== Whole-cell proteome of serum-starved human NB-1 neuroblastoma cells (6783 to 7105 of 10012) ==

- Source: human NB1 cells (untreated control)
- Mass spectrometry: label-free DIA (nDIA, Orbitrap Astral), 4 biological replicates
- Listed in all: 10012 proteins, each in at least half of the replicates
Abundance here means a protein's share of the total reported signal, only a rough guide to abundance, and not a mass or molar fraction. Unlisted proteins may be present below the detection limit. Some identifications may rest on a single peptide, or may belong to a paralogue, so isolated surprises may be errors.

High affinity cGMP-specific 3',5'-cyclic phosphodiesterase 9A (PDE9A): 8.1 ppm; Ras-associating and dilute domain-containing protein (RADIL): 8.1 ppm; Nectin-3 (NECTIN3): 8.1 ppm; RCC1 and BTB domain-containing protein 1 (RCBTB1): 8.1 ppm; Maternal embryonic leucine zipper kinase (MELK): 8.1 ppm; Acyl-CoA dehydrogenase family member 10 (ACAD10): 8.1 ppm; Mesoderm induction early response protein 1 (MIER1): 8 ppm; Low-density lipoprotein receptor-related protein 6 (LRP6): 8 ppm; DDB1- and CUL4-associated factor 10 (DCAF10): 8 ppm; Zinc finger protein 24 (ZNF24): 8 ppm; Tetratricopeptide repeat protein 39B (TTC39B): 8 ppm; Neuron navigator 3 (NAV3): 8 ppm; F-box/LRR-repeat protein 6 (FBXL6): 8 ppm; Zinc finger protein DPF3 (DPF3): 8 ppm; Protein lin-28 homolog B (LIN28B): 8 ppm; E3 ubiquitin-protein ligase Praja-2 (PJA2): 8 ppm; EF-hand domain-containing protein D1 (EFHD1): 8 ppm.
BET1-like protein (BET1L): 8 ppm; N-acetylglucosamine-1-phosphotransferase subunit gamma (GNPTG): 8 ppm; Centlein (CNTLN): 8 ppm; Cysteine and histidine-rich protein 1 (CYHR1): 8 ppm; TGF-beta receptor type-1 (TGFBR1): 8 ppm; Glutathione S-transferase theta-2 (GSTT2): 8 ppm; Serine/threonine-protein kinase 17B (STK17B): 8 ppm; Vezatin (VEZT): 8 ppm; Denticleless protein homolog (DTL): 8 ppm; H(+)/Cl(-) exchange transporter 6 (CLCN6): 8 ppm; Alpha-catulin (CTNNAL1): 8 ppm; RAB6-interacting golgin (GORAB): 8 ppm; Leucine-rich repeat transmembrane protein FLRT3 (FLRT3): 8 ppm; Protocadherin Fat 1 (FAT1): 8 ppm; Lysosomal-trafficking regulator (LYST): 8 ppm; Large ribosomal subunit protein mL42 (MRPL42): 8 ppm; Cytochrome c oxidase assembly protein COX18, mitochondrial (COX18): 8 ppm.
Dual specificity tyrosine-phosphorylation-regulated kinase 1B (DYRK1B): 8 ppm; Cell cycle checkpoint control protein RAD9A (RAD9A): 8 ppm; Dehydrogenase/reductase SDR family member 2, mitochondrial (DHRS2): 8 ppm; Beclin-1 (BECN1): 8 ppm; Malignant fibrous histiocytoma-amplified sequence 1 (MFHAS1): 8 ppm; Alpha-mannosidase 2x (MAN2A2): 8 ppm; Cytosolic iron-sulfur assembly component 3 (CIAO3): 8 ppm; Lysine-specific demethylase 4A (KDM4A): 7.9 ppm; Transcription initiation factor TFIID subunit 12 (TAF12): 7.9 ppm; PPP2R1A-PPP2R2A-interacting phosphatase regulator 1 (PABIR1): 7.9 ppm; Succinate dehydrogenase assembly factor 3, mitochondrial (SDHAF3): 7.9 ppm; Delta(14)-sterol reductase TM7SF2 (TM7SF2): 7.9 ppm; N-acetyltransferase ESCO2 (ESCO2): 7.9 ppm; Zinc finger protein 48 (ZNF48): 7.9 ppm; Cytoplasmic polyadenylation element-binding protein 2 (CPEB2): 7.9 ppm; Dual specificity mitogen-activated protein kinase kinase 5 (MAP2K5): 7.9 ppm; Myotubularin-related protein 13 (SBF2): 7.9 ppm.
Scavenger receptor class F member 2 (SCARF2): 7.9 ppm; Nuclear autoantigen Sp-100 (SP100): 7.9 ppm; Serine/threonine-protein phosphatase 6 regulatory ankyrin repeat subunit B (ANKRD44): 7.9 ppm; DnaJ homolog subfamily B member 14 (DNAJB14): 7.9 ppm; DENN domain-containing protein 2B (DENND2B): 7.9 ppm; Ceramide kinase (CERK): 7.9 ppm; Centromere protein Q (CENPQ): 7.9 ppm; Fatty-acid amide hydrolase 1 (FAAH): 7.9 ppm; RNA-binding region-containing protein 3 (RNPC3): 7.9 ppm; ETS translocation variant 4 (ETV4): 7.9 ppm; Rho GTPase-activating protein 42 (ARHGAP42): 7.9 ppm; Mineralization regulator ANKH (ANKH): 7.9 ppm; Tumor protein D53 (TPD52L1): 7.9 ppm; Alpha-1,3-mannosyl-glycoprotein 4-beta-N-acetylglucosaminyltransferase B (MGAT4B): 7.9 ppm; Misshapen-like kinase 1 (MINK1): 7.9 ppm; Protein MTSS 2 (MTSS2): 7.8 ppm; Serine/threonine-protein kinase D3 (PRKD3): 7.8 ppm.
Apoptosis regulator Bcl-2 (BCL2): 7.8 ppm; Multimerin-1 (MMRN1): 7.8 ppm, detected in 3 of 4; N-glycosylase/DNA lyase (OGG1): 7.8 ppm; Receptor-type tyrosine-protein phosphatase mu (PTPRM): 7.8 ppm; Protein WWC3 (WWC3): 7.8 ppm; Regulating synaptic membrane exocytosis protein 4 (RIMS4): 7.8 ppm; Arf-GAP domain and FG repeat-containing protein 2 (AGFG2): 7.8 ppm; A-kinase anchor protein 11 (AKAP11): 7.8 ppm; Endonuclease 8-like 2 (NEIL2): 7.8 ppm; Eukaryotic translation initiation factor 5A-2 (EIF5A2): 7.8 ppm; F-box/LRR-repeat protein 16 (FBXL16): 7.8 ppm; Long-chain-fatty-acid--CoA ligase 6 (ACSL6): 7.8 ppm; Transmembrane and coiled-coil domains protein 1 (TMCC1): 7.8 ppm; ATPase family AAA domain-containing protein 5 (ATAD5): 7.8 ppm; Zinc finger protein 414 (ZNF414): 7.8 ppm; Inhibitor of growth protein 2 (ING2): 7.8 ppm; Protein EFR3 homolog B (EFR3B): 7.8 ppm.
UMP-CMP kinase 2, mitochondrial (CMPK2): 7.8 ppm; Mitochondrial import inner membrane translocase subunit Tim17-A (TIMM17A): 7.7 ppm; Kinesin-like protein KIF16B (KIF16B): 7.7 ppm; RNA/RNP complex-1-interacting phosphatase (DUSP11): 7.7 ppm; Transmembrane and ubiquitin-like domain-containing protein 2 (TMUB2): 7.7 ppm; Magnesium transporter NIPA1 (NIPA1): 7.7 ppm; Centromere protein N (CENPN): 7.7 ppm; Transmembrane protein 183A (TMEM183A): 7.7 ppm; START domain-containing protein 10 (STARD10): 7.7 ppm; Uncharacterized protein C1orf50 (C1orf50): 7.7 ppm; Thrombospondin-2 (THBS2): 7.7 ppm; Nuclear factor of activated T-cells, cytoplasmic 1 (NFATC1): 7.7 ppm; Probable G-protein coupled receptor 19 (GPR19): 7.7 ppm; Beta-secretase 1 (BACE1): 7.7 ppm; INO80 complex subunit C (INO80C): 7.7 ppm; Zinc finger FYVE domain-containing protein 21 (ZFYVE21): 7.7 ppm; La-related protein 6 (LARP6): 7.7 ppm.
Phospholipid-transporting ATPase ID (ATP8B2): 7.7 ppm; ATP-binding cassette sub-family A member 2 (ABCA2): 7.7 ppm; DENN domain-containing protein 5A (DENND5A): 7.7 ppm; Type-1 angiotensin II receptor-associated protein (AGTRAP): 7.7 ppm; Glycerol-3-phosphate acyltransferase 1, mitochondrial (GPAM): 7.7 ppm; Pituitary adenylate cyclase-activating polypeptide type I receptor (ADCYAP1R1): 7.7 ppm; Phosphatidylinositol-3,5-bisphosphate 3-phosphatase MTMR4 (MTMR4): 7.7 ppm; Septin-1 (SEPTIN1): 7.7 ppm; AMP deaminase 3 (AMPD3): 7.6 ppm; Epithelial discoidin domain-containing receptor 1 (DDR1): 7.6 ppm; Neurogenic locus notch homolog protein 3 (NOTCH3): 7.6 ppm; TATA box-binding protein-associated factor RNA polymerase I subunit A (TAF1A): 7.6 ppm; AFG2-interacting ribosome maturation factor (AIRIM): 7.6 ppm; Origin recognition complex subunit 1 (ORC1): 7.6 ppm; CCR4-NOT transcription complex subunit 6-like (CNOT6L): 7.6 ppm; Transducin-like enhancer protein 4 (TLE4): 7.6 ppm; TGF-beta-activated kinase 1 and MAP3K7-binding protein 2 (TAB2): 7.6 ppm.
Bromo adjacent homology domain-containing 1 protein (BAHD1): 7.6 ppm; DNA polymerase eta (POLH): 7.6 ppm; Tumor necrosis factor receptor superfamily member 16 (NGFR): 7.6 ppm; Piezo-type mechanosensitive ion channel component 1 (PIEZO1): 7.6 ppm; Dehydrogenase/reductase SDR family member 4 (DHRS4): 7.6 ppm; Spectrin beta chain, non-erythrocytic 4 (SPTBN4): 7.6 ppm; Transmembrane protein with metallophosphoesterase domain (TMPPE): 7.6 ppm; Sterile alpha motif domain-containing protein 11 (SAMD11): 7.6 ppm; Vacuolar protein sorting-associated protein 37D (VPS37D): 7.6 ppm; F-box/WD repeat-containing protein 11 (FBXW11): 7.6 ppm; Ubiquitin carboxyl-terminal hydrolase 37 (USP37): 7.6 ppm; Auxilin (DNAJC6): 7.6 ppm; PAN2-PAN3 deadenylation complex catalytic subunit PAN2 (PAN2): 7.6 ppm; Selenoprotein N (SELENON): 7.6 ppm; HAUS augmin-like complex subunit 2 (HAUS2): 7.6 ppm; Putative HLA class I histocompatibility antigen, alpha chain H (HLA-H): 7.6 ppm; Ceramide synthase 5 (CERS5): 7.6 ppm.
Mitochondrial assembly of ribosomal large subunit protein 1 (MALSU1): 7.6 ppm; Protein CASC3 (CASC3): 7.6 ppm; Integrator complex assembly factor WDR73 (WDR73): 7.6 ppm; Integral membrane protein GPR180 (GPR180): 7.6 ppm; Dynein axonemal heavy chain 5 (DNAH5): 7.6 ppm; Deformed epidermal autoregulatory factor 1 homolog (DEAF1): 7.6 ppm; Mitochondrial protein C2orf69 (C2orf69): 7.6 ppm; NF-kappa-B-activating protein (NKAP): 7.6 ppm; Mediator of RNA polymerase II transcription subunit 7 (MED7): 7.5 ppm; DEP domain-containing protein 7 (DEPDC7): 7.5 ppm; Protein BTG1 (BTG1): 7.5 ppm; Thrombospondin-1 (THBS1): 7.5 ppm; Transcription factor E2F6 (E2F6): 7.5 ppm; Rho GTPase-activating protein 11A (ARHGAP11A): 7.5 ppm; Probable fibrosin-1 (FBRS): 7.5 ppm; Polycystin-2 (PKD2): 7.5 ppm; DNA repair protein RAD51 homolog 1 (RAD51): 7.5 ppm.
G/T mismatch-specific thymine DNA glycosylase (TDG): 7.5 ppm; AN1-type zinc finger protein 5 (ZFAND5): 7.5 ppm; Exonuclease 1 (EXO1): 7.5 ppm; Cilia- and flagella-associated protein 410 (CFAP410): 7.5 ppm; G protein-coupled receptor kinase 3 (GRK3): 7.5 ppm; Transmembrane protein 186 (TMEM186): 7.5 ppm; Adenylate cyclase type 9 (ADCY9): 7.5 ppm; Glutaredoxin-2, mitochondrial (GLRX2): 7.5 ppm; Sarcoplasmic/endoplasmic reticulum calcium ATPase 3 (ATP2A3): 7.5 ppm; Cyclin-dependent kinase 15 (CDK15): 7.5 ppm; Runt-related transcription factor 1 (RUNX1): 7.5 ppm; FYVE, RhoGEF and PH domain-containing protein 1 (FGD1): 7.5 ppm; Checkpoint protein HUS1 (HUS1): 7.5 ppm; Zinc finger protein Rlf (RLF): 7.5 ppm; tRNA selenocysteine 1-associated protein 1 (TRNAU1AP): 7.5 ppm; Stromal cell-derived factor 1 (CXCL12): 7.5 ppm; Tetratricopeptide repeat protein 33 (TTC33): 7.5 ppm.
Neuron navigator 2 (NAV2): 7.5 ppm; NADH dehydrogenase [ubiquinone] 1 beta subcomplex subunit 2, mitochondrial (NDUFB2): 7.5 ppm; Arf-GAP with dual PH domain-containing protein 1 (ADAP1): 7.5 ppm; G-protein coupled receptor-associated sorting protein 2 (GPRASP2): 7.5 ppm; Mitochondrial nucleoid-associated protein 1 (MTNAP1): 7.5 ppm; Alpha-tubulin N-acetyltransferase 1 (ATAT1): 7.5 ppm; E3 ubiquitin-protein ligase MSL2 (MSL2): 7.5 ppm; Transcription initiation factor IIA subunit 2 (GTF2A2): 7.4 ppm; Putative histone H2B type 2-C (H2BC20P/H2BC19P): 7.4 ppm; Transcriptional-regulating factor 1 (TRERF1): 7.4 ppm; UV radiation resistance-associated gene protein (UVRAG): 7.4 ppm; Multiple epidermal growth factor-like domains protein 9 (MEGF9): 7.4 ppm; Cobalamin trafficking protein CblD (MMADHC): 7.4 ppm; AP-5 complex subunit sigma-1 (AP5S1): 7.4 ppm; Cyclin-dependent kinase inhibitor 1B (CDKN1B): 7.4 ppm; Protein fem-1 homolog B (FEM1B): 7.4 ppm; DNA repair protein RAD51 homolog 3 (RAD51C): 7.4 ppm.
Zinc finger protein 316 (ZNF316): 7.4 ppm; WD repeat and coiled-coil-containing protein (WDCP): 7.4 ppm; DENN domain-containing protein 11 (DENND11): 7.4 ppm; Transmembrane protein 69 (TMEM69): 7.4 ppm; RNA-binding protein 20 (RBM20): 7.4 ppm; Thiosulfate sulfurtransferase/rhodanese-like domain-containing protein 2 (TSTD2): 7.4 ppm; Iron-sulfur cluster co-chaperone protein HscB (HSCB): 7.4 ppm; Transmembrane protein 35B (TMEM35B): 7.4 ppm; Protein kinase C-binding protein NELL2 (NELL2): 7.4 ppm; Intraflagellar transport protein 88 homolog (IFT88): 7.4 ppm; Ankyrin repeat domain-containing protein 49 (ANKRD49): 7.4 ppm; Coenzyme Q-binding protein COQ10 homolog B, mitochondrial (COQ10B): 7.4 ppm; Nebulin (NEB): 7.4 ppm, detected in 2 of 4; Cytochrome P450 7B1 (CYP7B1): 7.4 ppm; Putative Polycomb group protein ASXL2 (ASXL2): 7.4 ppm; BTB/POZ domain-containing protein KCTD9 (KCTD9): 7.4 ppm; Solute carrier family 35 member F2 (SLC35F2): 7.4 ppm.
Endonuclease III-like protein 1 (NTHL1): 7.4 ppm; E3 ubiquitin-protein ligase MIB1 (MIB1): 7.4 ppm; Tyrosine-protein kinase HCK (HCK): 7.4 ppm; Son of sevenless homolog 2 (SOS2): 7.4 ppm; SEC14-like protein 1 (SEC14L1): 7.4 ppm; DNA polymerase kappa (POLK): 7.4 ppm; Inositol polyphosphate 4-phosphatase type II (INPP4B): 7.4 ppm; PRKR-interacting protein 1 (PRKRIP1): 7.4 ppm; Zinc finger FYVE domain-containing protein 26 (ZFYVE26): 7.4 ppm; Calcium homeostasis modulator protein 2 (CALHM2): 7.4 ppm; Serine/threonine-protein kinase RIO2 (RIOK2): 7.3 ppm; Sentrin-specific protease 7 (SENP7): 7.3 ppm; Signal peptidase complex catalytic subunit SEC11C (SEC11C): 7.3 ppm; Guanylate cyclase soluble subunit beta-1 (GUCY1B1): 7.3 ppm; Homeobox protein Meis2 (MEIS2): 7.3 ppm; 18S rRNA aminocarboxypropyltransferase (TSR3): 7.3 ppm; Carboxy-terminal domain RNA polymerase II polypeptide A small phosphatase 1 (CTDSP1): 7.3 ppm.
Very low-density lipoprotein receptor (VLDLR): 7.3 ppm; Bridging integrator 3 (BIN3): 7.3 ppm; Clathrin coat assembly protein AP180 (SNAP91): 7.3 ppm; Baculoviral IAP repeat-containing protein 5 (BIRC5): 7.3 ppm; NF-kappa-B inhibitor alpha (NFKBIA): 7.3 ppm; CCR4-NOT transcription complex subunit 8 (CNOT8): 7.3 ppm; Ubiquitin-like protein ATG12 (ATG12): 7.3 ppm; UDP-GalNAc:beta-1,3-N-acetylgalactosaminyltransferase 2 (B3GALNT2): 7.3 ppm; DNA excision repair protein ERCC-5 (ERCC5): 7.3 ppm; Integrin alpha-9 (ITGA9): 7.3 ppm; Mitochondrial transcription rescue factor 1 (MTRES1): 7.3 ppm; Transcription factor E2-alpha (TCF3): 7.3 ppm; Arf-GAP with GTPase, ANK repeat and PH domain-containing protein 2 (AGAP2): 7.3 ppm; Forkhead box protein P1 (FOXP1): 7.3 ppm; Transcription factor IIIB 90 kDa subunit (BRF1): 7.3 ppm; BTB/POZ domain-containing protein 9 (BTBD9): 7.3 ppm; Keratin, type I cytoskeletal 9 (KRT9): 7.2 ppm.
PR domain zinc finger protein 2 (PRDM2): 7.2 ppm; tRNA (cytosine(34)-C(5))-methyltransferase, mitochondrial (NSUN3): 7.2 ppm; Solute carrier family 22 member 17 (SLC22A17): 7.2 ppm; Pleckstrin homology domain-containing family H member 3 (PLEKHH3): 7.2 ppm; Pre-mRNA-splicing factor CWC25 homolog (CWC25): 7.2 ppm; LHFPL tetraspan subfamily member 2 protein (LHFPL2): 7.2 ppm; Fucose-1-phosphate guanylyltransferase (FPGT): 7.2 ppm; GATOR2 complex protein WDR24 (WDR24): 7.2 ppm; WD repeat domain phosphoinositide-interacting protein 1 (WIPI1): 7.2 ppm; Small integral membrane protein 7 (SMIM7): 7.2 ppm; Ankyrin repeat and SOCS box protein 3 (ASB3): 7.2 ppm; Ferric-chelate reductase 1 (FRRS1): 7.2 ppm; Sentrin-specific protease 8 (SENP8): 7.2 ppm; Transcription factor Sp2 (SP2): 7.2 ppm; Sulfate transporter (SLC26A2): 7.2 ppm; BTB/POZ domain-containing protein KCTD7 (KCTD7): 7.2 ppm; Divergent protein kinase domain 1B (DIPK1B): 7.2 ppm.
Bombesin receptor-activated protein C6orf89 (C6orf89): 7.2 ppm; Mitotic checkpoint serine/threonine-protein kinase BUB1 (BUB1): 7.2 ppm; Neuronal membrane glycoprotein M6-b (GPM6B): 7.2 ppm; PHD finger protein 20-like protein 1 (PHF20L1): 7.2 ppm; Bifunctional heparan sulfate N-deacetylase/N-sulfotransferase 1 (NDST1): 7.2 ppm; Histone acetyltransferase KAT2A (KAT2A): 7.2 ppm; Uncharacterized protein C1orf21 (C1orf21): 7.1 ppm; Protein kintoun (DNAAF2): 7.1 ppm; Collagen alpha-3(VI) chain (COL6A3): 7.1 ppm; Histone-lysine N-methyltransferase SUV39H2 (SUV39H2): 7.1 ppm; StAR-related lipid transfer protein 3 (STARD3): 7.1 ppm; Rho guanine nucleotide exchange factor 17 (ARHGEF17): 7.1 ppm; Protein YAE1 homolog (YAE1): 7.1 ppm; Peroxynitrite isomerase THAP4 (THAP4): 7.1 ppm; Non-histone chromosomal protein HMG-17 (HMGN2): 7.1 ppm; Zinc finger and BTB domain-containing protein 16 (ZBTB16): 7.1 ppm; Choline/ethanolamine kinase (CHKB): 7.1 ppm.
Divergent protein kinase domain 2A (DIPK2A): 7.1 ppm; Exostosin-like 3 (EXTL3): 7.1 ppm; Arf-GAP with SH3 domain, ANK repeat and PH domain-containing protein 2 (ASAP2): 7.1 ppm; E3 ubiquitin-protein ligase RNF26 (RNF26): 7.1 ppm; Pre-rRNA-processing protein TSR2 homolog (TSR2): 7.1 ppm; Deubiquitinase DESI2 (DESI2): 7.1 ppm; Cytohesin-1 (CYTH1): 7.1 ppm; A-type potassium channel modulatory protein DPP6 (DPP6): 7.1 ppm; Uncharacterized protein KIAA1755 (KIAA1755): 7.1 ppm, detected in 3 of 4; Ubinuclein-1 (UBN1): 7.1 ppm; tRNA wybutosine-synthesizing protein 4 (LCMT2): 7.1 ppm; T-cell leukemia homeobox protein 2 (TLX2): 7.1 ppm; Hematopoietic lineage cell-specific protein (HCLS1): 7.1 ppm; Ketohexokinase (KHK): 7.1 ppm; Protein phosphatase 1L (PPM1L): 7.1 ppm; Zinc finger protein with KRAB and SCAN domains 1 (ZKSCAN1): 7.1 ppm; Transcription elongation factor A protein-like 1 (TCEAL1): 7.1 ppm.
Rabphilin-3A (RPH3A): 7 ppm; Phosphatidylinositol-3-phosphate phosphatase MTMR7 (MTMR7): 7 ppm; Golgi apparatus membrane protein TVP23 homolog C (TVP23C): 7 ppm; Ubiquitin carboxyl-terminal hydrolase 33 (USP33): 7 ppm; TLC domain-containing protein 1 (TLCD1): 7 ppm; Protein unc-119 homolog A (UNC119): 7 ppm; N-alpha-acetyltransferase 38, NatC auxiliary subunit (NAA38): 7 ppm; Ribonuclease P/MRP protein subunit POP5 (POP5): 7 ppm; PAN2-PAN3 deadenylation complex subunit PAN3 (PAN3): 7 ppm; Transmembrane protein 222 (TMEM222): 7 ppm; Zinc finger protein 362 (ZNF362): 7 ppm; PR domain zinc finger protein 10 (PRDM10): 7 ppm; Butyrophilin subfamily 3 member A3 (BTN3A3): 7 ppm; Spermatogenesis-associated protein 20 (SPATA20): 7 ppm; Protein FAM83D (FAM83D): 7 ppm; cAMP-dependent protein kinase inhibitor alpha (PKIA): 7 ppm; Glycerophosphocholine phosphodiesterase GPCPD1 (GPCPD1): 7 ppm.
FK506-binding protein-like (FKBPL): 7 ppm; Choline kinase alpha (CHKA): 7 ppm; Cholinephosphotransferase 1 (CHPT1): 7 ppm; Serine incorporator 5 (SERINC5): 7 ppm; Transcription factor HIVEP2 (HIVEP2): 7 ppm; Sugar phosphate exchanger 3 (SLC37A3): 7 ppm; Protein NCBP2AS2 (NCBP2AS2): 7 ppm; Insulin gene enhancer protein ISL-2 (ISL2): 7 ppm; BCL11 transcription factor A (BCL11A): 7 ppm; Docking protein 1 (DOK1): 7 ppm; Complement C3 (C3): 6.9 ppm; Sphingosine-1-phosphate phosphatase 1 (SGPP1): 6.9 ppm; Transmembrane protein 41B (TMEM41B): 6.9 ppm; SH2B adapter protein 2 (SH2B2): 6.9 ppm; ARL14 effector protein (ARL14EP): 6.9 ppm; GATA zinc finger domain-containing protein 1 (GATAD1): 6.9 ppm; WD repeat, SAM and U-box domain-containing protein 1 (WDSUB1): 6.9 ppm.